## ITGA3 Integrin subunit alpha 3 in Sus scrofa

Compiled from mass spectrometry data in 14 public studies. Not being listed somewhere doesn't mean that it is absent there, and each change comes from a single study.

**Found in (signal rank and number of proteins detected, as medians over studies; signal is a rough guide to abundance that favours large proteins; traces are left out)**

anterior pituitary cells; rank 160 of 6400 (1 study)
lung; rank 230 of 2800 (2 studies, 110 to 350)
pancreatic ductal organoids; rank 400 of 8300 (1 study)
glomerulus; rank 180 of 1400 (1 study)
cecum; rank 900 of 3500 (1 study)
lung; rank 1000 of 4200 (2 studies, 950 to 1100)
lung lower lobe; rank 970 of 3200 (1 study)
lung upper lobe; rank 970 of 2900 (1 study)
stomach pylorus; rank 1000 of 3000 (1 study)
IPEC-J2 cells (Sus scrofa with Salmonella enterica); rank 1000 of 2100 (1 study)
stomach fundus; rank 1400 of 2400 (1 study)
proximal colon; rank 1700 of 3500 (1 study)
endometrium; rank 2400 of 5100 (1 study)
distal colon; rank 1900 of 3200 (1 study)
pancreas; rank 3000 of 6500 (2 studies, 2400 to 3600)
ileum; rank 2200 of 3300 (1 study)
duodenum; rank 2400 of 3500 (1 study)

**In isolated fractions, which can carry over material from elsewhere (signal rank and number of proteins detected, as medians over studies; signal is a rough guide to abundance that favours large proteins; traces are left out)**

gastric parietal cells, stimulation-associated vesicles; rank 590 of 2400 (1 study)
gastric parietal cells, tubulovesicles; rank 630 of 2400 (1 study)